Long chain acyl-CoA synthetase 9, chloroplastic (LOC107905012) in Gossypium hirsutum

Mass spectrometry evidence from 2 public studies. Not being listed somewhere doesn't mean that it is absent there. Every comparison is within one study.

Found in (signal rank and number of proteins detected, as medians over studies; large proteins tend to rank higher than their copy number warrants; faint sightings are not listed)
• pollen, binucleate microspore stage: no. 840 of 4500 (1 study)
• pollen: no. 550 of 810 (1 study)
• pollen, uninucleate microspore stage: no. 1500 of 4400 (1 study)
• pollen, tetrad stage: no. 1800 of 4400 (1 study)
• anther: no. 1900 of 3100 (1 study)